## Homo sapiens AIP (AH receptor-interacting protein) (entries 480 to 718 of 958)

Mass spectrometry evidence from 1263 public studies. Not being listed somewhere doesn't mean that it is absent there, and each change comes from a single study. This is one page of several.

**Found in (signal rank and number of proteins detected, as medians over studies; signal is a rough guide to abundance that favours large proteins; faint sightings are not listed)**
HCC1937 cells | #1600 of 4100 (1 study)
teratoma | #1400 of 3400 (1 study)
medulloblastoma tumor | #2200 of 8300 (1 study)
paraganglioma | #1500 of 3500 (1 study)
WaGa cells (Homo sapiens with Merkel cell polyomavirus) | #1600 of 4200 (1 study)
LM2 cells | #2100 of 7400 (1 study)
lung adenocarcinoma cells | #2100 of 7100 (2 studies, 760 to 3400)
Ishikawa cells | #1800 of 5400 (2 studies, 1600 to 2000)
enteroids | #2000 of 6300 (1 study)
SiHa cells (Homo sapiens with Human papillomavirus type 16) | #1600 of 3900 (1 study)
kidney tubular epithelial cells | #2400 of 9200 (1 study)
anterior lens capsule | #1800 of 5500 (1 study)
cerebral cortex | #1800 of 5500 (5 studies, 1500 to 2700)
esophagus | #1900 of 5900 (2 studies, 1600 to 2300)
granulosa cells | #1700 of 4600 (3 studies, 1600 to 1800)
HFF-1 cells | #1700 of 4700 (4 studies, 1500 to 2100)
pancreatic ductal adenocarcinoma xenograft (Homo sapiens with Mus musculus) | #1300 of 2800 (1 study)
subcutaneous adipose tissue | #1700 of 4800 (2 studies, 1600 to 1900)
CFPAC-1 cells | #1200 of 2200 (2 studies, 1100 to 1300)
RT-112 cells | #1300 of 2600 (2 studies, 880 to 1700)
K029A cells | #2100 of 6600 (1 study)
HepG2 cells | #2000 of 6200 (19 studies, middle half 1500 to 2200)
cortical organoids | #1800 of 4900 (4 studies, 1300 to 3300)
OV231 cells | #2200 of 7200 (1 study)
colorectal tumor | #1800 of 5100 (4 studies, 1700 to 2100)
BPH1 cells | #1000 of 1600 (1 study)
glioblastoma primary cells | #1400 of 3200 (1 study)
giant cell tumor of bone cells | #2100 of 7000 (1 study)
Expi293F cells | #1500 of 3400 (1 study)
bone marrow mesenchymal progenitor cells | #1500 of 3500 (1 study)
Capan-2 cells | #1300 of 2400 (3 studies, 990 to 1700)
cerebral organoids | #2000 of 5700 (8 studies, middle half 1500 to 2500)
macrophages | #1600 of 3600 (2 studies, 1300 to 1800)
H4 neuroglioma cells | #1500 of 3500 (1 study)
aortic endothelial cells | #2000 of 6100 (2 studies, 1800 to 2200)
Huh7 cells (Homo sapiens with Severe acute respiratory syndrome coronavirus 2) | #2000 of 5900 (2 studies, 1900 to 2000)
HPAC cells | #1300 of 2400 (3 studies, 1200 to 1500)
induced neurons | #2100 of 6400 (5 studies, 1100 to 3000)
neural progenitor cells | #2100 of 6500 (4 studies, 1200 to 2900)
LNCaP-abl cells | #1100 of 1900 (1 study)
MDA-MB-415 cells | #1600 of 4000 (1 study)
heart left ventricle | #2100 of 6800 (2 studies, 1900 to 2400)
blastocyst | #2000 of 5800 (1 study)
lung tumor | #1800 of 4700 (5 studies, 1200 to 2000)
A549 cells (Homo sapiens with Influenza B virus) | #1900 of 5300 (1 study)
Caki-2 cells | #1500 of 3300 (1 study)
HFE145 cells | #1300 of 2400 (1 study)
BJ fibroblasts | #1300 of 2500 (1 study)
dermal lymphatic endothelial cells | #1800 of 4600 (1 study)
stem cell-derived islets | #1800 of 4700 (1 study)
PeTa cells | #1600 of 3700 (1 study)
iPSC-derived neurons | #2100 of 6800 (6 studies, 1400 to 3400)
acute myeloid leukemia cells | #1700 of 4300 (1 study)
internal thoracic artery endothelial cells | #1400 of 3000 (1 study)
osteosarcoma cells | #2200 of 7100 (1 study)
SCC13 cells | #1700 of 4400 (1 study)
distal colon | #1000 of 1600 (1 study)
Caki-1 cells | #1400 of 2800 (2 studies)
keratinocytes | #1700 of 4200 (5 studies, 930 to 2700)
HPNE cells | #1900 of 4900 (1 study)
brain microvascular endothelial cells | #1800 of 4900 (5 studies, 1400 to 2100)
naive pluripotent stem cells | #1700 of 4300 (1 study)
Mast97 cells | #2500 of 8700 (1 study)
brain | #1800 of 4700 (5 studies, 1600 to 2300)
intrahepatic cholangiocarcinoma cell lines | #1400 of 2700 (1 study)
frontal lobe | #1500 of 3000 (1 study)
AMO-1 cells | #1700 of 3900 (2 studies, 850 to 2500)
pancreatic tumor stroma | #1200 of 1900 (1 study)
renal proximal tubular epithelial cells (Homo sapiens with BK polyomavirus) | #2300 of 7500 (1 study)
pericytes | #2200 of 6500 (1 study)
cortical neurons | #1300 of 2200 (1 study)
KM12 cells | #2000 of 5500 (2 studies, 1300 to 2700)
SUIT-2.028 cells | #1100 of 1700 (1 study)
coronary artery smooth muscle cells | #1600 of 3600 (2 studies, 1400 to 1800)
MKL-1 cells (Homo sapiens with Merkel cell polyomavirus) | #1700 of 3900 (1 study)
JHOC-5 cells | #2300 of 6900 (2 studies, 2200 to 2300)
BE(2)-C cells | #2000 of 5400 (2 studies, 1900 to 2200)
tear fluid | #1500 of 3100 (4 studies, 1300 to 1800)
perirhinal cortex | #1900 of 4900 (1 study)
right atrium | #2000 of 5200 (2 studies, 1900 to 2100)
ascending colon | #1300 of 2300 (1 study)
C-28/I2 cells | #1700 of 3800 (1 study)
BT-20 cells | #2100 of 6000 (2 studies, 1600 to 2600)
blood neutrophils | #1800 of 4100 (5 studies, 1000 to 1900)
circulating osteoprogenitor cells | #1500 of 2900 (1 study)
colon submucosa/wall | #1500 of 3000 (1 study)
AGS cells | #2000 of 5300 (3 studies, 2000 to 2200)
MIA PaCa-2 cells | #2000 of 5200 (12 studies, middle half 1400 to 2300)
renal proximal tubular epithelial cells | #2400 of 7500 (1 study)
osteoblasts | #2300 of 7100 (1 study)
brown adipocytes | #1500 of 3100 (1 study)
cerebellum | #1700 of 3700 (5 studies, 1300 to 2400)
urothelial cells (Homo sapiens with BK polyomavirus) | #2400 of 7500 (1 study)
jejunal enteroids | #2300 of 6700 (1 study)
entorhinal cortex | #1900 of 4800 (1 study)
olfactory bulb | #1500 of 2700 (1 study)
myocardium | #2200 of 6000 (1 study)
VM-Cub-1 cells | #1400 of 2400 (1 study)
hTERT-BJ-5ta fibroblasts | #1400 of 2300 (1 study)
colorectal cancer organoids | #2200 of 6200 (3 studies, 1800 to 2500)
urothelial cells | #2400 of 7500 (1 study)
occipital cortex | #1700 of 3800 (1 study)
iPSC-derived midbrain dopaminergic neurons | #2300 of 6800 (2 studies, 2100 to 2600)
bronchial epithelial cells (Homo sapiens with Severe acute respiratory syndrome coronavirus 2) | #2100 of 5400 (1 study)
kidney | #1600 of 3200 (7 studies, 1000 to 2800)
skin organoid epidermis | #2400 of 7100 (1 study)
HD-MB03 cells | #1900 of 4300 (2 studies)
colon cancer cells | #2200 of 6100 (1 study)
RCC4 cells | #2300 of 6300 (1 study)
trophectoderm stem cells | #1600 of 3000 (1 study)
KYSE-270 cells | #2600 of 8300 (1 study)
intestinal epithelial cell monolayers | #2100 of 5500 (1 study)
MCF10A cells | #1900 of 4500 (10 studies, middle half 1600 to 2300)
embryoid bodies | #2400 of 7200 (1 study)
451Lu cells | #1800 of 4000 (1 study)
motor cortex | #1600 of 3000 (1 study)
DLD-1 cells | #1900 of 4200 (8 studies, middle half 1700 to 2300)
tumor | #2300 of 6200 (1 study)
prostate | #2000 of 4700 (2 studies, 1700 to 2200)
pleura | #2200 of 5500 (1 study)
BeWo b30 cells | #1800 of 4000 (1 study)
diffuse intrinsic pontine glioma cells | #1800 of 3800 (1 study)
lymph node | #1300 of 2000 (1 study)
A549 cells (Homo sapiens with Human adenovirus C serotype 5) | #2200 of 5600 (1 study)
iPSC-derived macrophages | #1900 of 4500 (4 studies, 740 to 3200)
hepatic progenitor cells | #1700 of 3400 (1 study)
CA1 region of hippocampus | #2100 of 5300 (1 study)
D283 Med cells | #2900 of 9600 (1 study)
left atrium | #2100 of 5300 (1 study)
LUHMES cells | #2000 of 4700 (2 studies, 1600 to 2400)
OMM2.3 cells | #1700 of 3300 (1 study)
brainstem organoids | #1600 of 3000 (1 study)
SK-BR-3 cells | #2200 of 5600 (3 studies, 1900 to 2200)
NT2-D1 cells | #2000 of 4800 (1 study)
bronchial epithelial cells | #2200 of 5500 (1 study)
Tig120 fibroblasts | #1700 of 3500 (1 study)
brain organoids (Homo sapiens with Oropouche virus) | #2100 of 5200 (1 study)
kidney organoids | #1800 of 3800 (2 studies, 1600 to 2100)
glioblastoma tumor | #1700 of 3100 (1 study)
thoracic aorta | #2500 of 6800 (1 study)
thyroid | #1300 of 1900 (1 study)
OKF6/TERT1 cells | #1900 of 4100 (1 study)
WM-266-4 cells | #1500 of 2500 (1 study)
HepAD38 cells | #2000 of 4400 (1 study)
colon organoids | #2200 of 5400 (2 studies, 2100 to 2300)
transplanted colon organoids | #2100 of 4700 (1 study)
ileum | #1800 of 3500 (1 study)
hippocampal graft (Homo sapiens with Mus musculus) | #2600 of 7600 (1 study)
astrocytes (Homo sapiens with Severe acute respiratory syndrome coronavirus 2) | #2300 of 5600 (1 study)
bone marrow mesenchymal stem cells | #2200 of 5500 (2 studies, 1900 to 2600)
induced pluripotent stem cells | #2700 of 7800 (13 studies, middle half 2100 to 3300)
kidney tubules | #2100 of 5000 (1 study)
ACHN cells | #1800 of 3400 (1 study)
A549 cells (Homo sapiens with Severe acute respiratory syndrome coronavirus 2) | #1900 of 4100 (4 studies, 1200 to 2200)
pancreatic stroma | #2200 of 5300 (1 study)
patient-derived tumoroids | #2500 of 6600 (1 study)
sensorimotor cortex | #1700 of 3200 (1 study)
infrarenal aorta | #1500 of 2300 (1 study)
foreskin fibroblasts | #2200 of 5100 (2 studies, 2000 to 2400)
UMRC-2 cells | #1500 of 2400 (1 study)
appendix | #1400 of 2000 (1 study)
gingival crevicular fluid (Homo sapiens with microbial community) | #1500 of 2500 (1 study)
HPDE cells | #1500 of 2500 (1 study)
colorectal adenoma | #2200 of 5200 (2 studies, 2000 to 2400)
H226 cells | #1700 of 3100 (1 study)
BT12 cells | #1500 of 2400 (1 study)
stem cell-derived cardiomyocyte aggregates | #1900 of 4000 (1 study)
mitral valve | #1700 of 3000 (1 study)
liver sinusoidal endothelial cells | #2500 of 6800 (1 study)
hepatocyte-like cells | #1800 of 3300 (1 study)
TIG-3 cells | #2500 of 6700 (1 study)
NUGC cells | #1500 of 2200 (1 study)
pluripotent stem cells | #2300 of 5600 (1 study)
tumor interstitial fluid | #1500 of 2200 (1 study)
skin | #1900 of 3600 (8 studies, middle half 1500 to 1900)
SCC-25 cells | #1800 of 3300 (1 study)
middle temporal gyrus | #1800 of 3200 (1 study)
HBEC3-KT cells | #2100 of 4600 (1 study)
HFF-1 cells (Homo sapiens with Human betaherpesvirus 5) | #2200 of 5100 (1 study)
pancreatic islets | #2100 of 4700 (3 studies, 950 to 2300)
differentiated neurons | #1800 of 3200 (1 study)
head and neck squamous cell carcinoma tumor | #3000 of 9200 (1 study)
colon | #2100 of 4400 (5 studies, 820 to 2500)
cortical plate | #1600 of 2600 (1 study)
iPSC-derived cardiomyocytes | #2500 of 6100 (6 studies, 1500 to 3400)
colon goblet cells | #2600 of 6800 (1 study)
visceral adipose tissue | #1600 of 2500 (1 study)
myoblasts | #1600 of 2700 (2 studies, 1200 to 2100)
iPSC-derived cardiomyocyte differentiation culture | #2100 of 4400 (1 study)
epidermis of skin equivalent | #1900 of 3700 (1 study)
bronchial epithelial cells (Homo sapiens with Severe acute respiratory syndrome-related coronavirus) | #2300 of 5400 (1 study)
right atrial appendage | #2000 of 3900 (1 study)
adrenal medulla | #1600 of 2400 (1 study)
hippocampus | #2100 of 4200 (3 studies, 1600 to 2100)
hESC-derived organoids | #2700 of 7200 (1 study)
HSMM-C3 cells | #2100 of 4100 (1 study)
premotor cortex | #2000 of 3700 (1 study)
astrocytes (Homo sapiens with Human immunodeficiency virus 1 with Severe acute respiratory syndrome coronavirus 2) | #2400 of 5600 (1 study)
KM12L4a cells | #2400 of 5600 (1 study)
trophoblast stem cells | #2300 of 5200 (2 studies, 1800 to 2800)
frontal cortex | #2100 of 4100 (3 studies, 1600 to 3100)
IMR-32 cells | #1800 of 3200 (1 study)
stem cell-derived cerebral organoids | #2400 of 5600 (1 study)
neuroepithelial stem cells | #1900 of 3200 (1 study)
liver spheroids | #2500 of 5900 (1 study)
NCH82 cells | #1700 of 2600 (1 study)
iris | #1700 of 2800 (1 study)
high-grade glioma | #2200 of 4600 (1 study)
thrombus | #1600 of 2300 (1 study)
organotypic epidermis | #2700 of 6700 (1 study)
tumor pericytes | #2500 of 5600 (1 study)
medulla oblongata | #1800 of 2900 (1 study)
iPSC-derived astrocytes | #2700 of 6800 (4 studies, 990 to 3200)
kidney tubulointerstitium | #2700 of 6800 (1 study)
kidney cortex | #1900 of 3100 (3 studies, 240 to 2000)
HGEK-16 gingival keratinocytes (Homo sapiens with Aggregatibacter aphrophilus with Aggregatibacter actinomycetemcomitans) | #1900 of 3300 (1 study)
midbrain organoids | #2200 of 4400 (2 studies, 1500 to 2900)
colon mucosa | #2200 of 4200 (3 studies, 1800 to 2300)
testis | #2500 of 5700 (1 study)
podocytes | #1600 of 2400 (1 study)
brainstem | #2100 of 4000 (1 study)
UPMM3 cells | #1900 of 3200 (1 study)
temporal lobe | #2100 of 3800 (1 study)
HGEK-16 gingival keratinocytes (Homo sapiens with Aggregatibacter aphrophilus) | #1900 of 3300 (1 study)
HGEK-16 gingival keratinocytes | #1900 of 3100 (1 study)
A-498 cells | #2500 of 5300 (2 studies, 1900 to 3100)
imBMEP-A cells | #2000 of 3500 (1 study)
intermediate monocytes | #2200 of 4100 (1 study)
left ventricle | #2400 of 5000 (5 studies, 1700 to 2600)
SU.86.86 cells | #3000 of 7900 (1 study)
exocrine pancreas parenchyma | #2600 of 5900 (1 study)
skeletal muscle myotubes | #2000 of 3400 (2 studies, 1700 to 2300)
placental villi | #2000 of 3200 (1 study)
hematopoietic stem cells | #2000 of 3500 (1 study)
nasal epithelium ALI culture | #2300 of 4300 (1 study)
placental villi (Homo sapiens with Zika virus) | #2000 of 3200 (1 study)
nasal epithelium ALI culture (Homo sapiens with Severe acute respiratory syndrome coronavirus 2) | #2300 of 4300 (1 study)
neutrophils | #1900 of 2900 (5 studies, 570 to 1900)
iPSC-derived cardiac cells | #2900 of 6800 (1 study)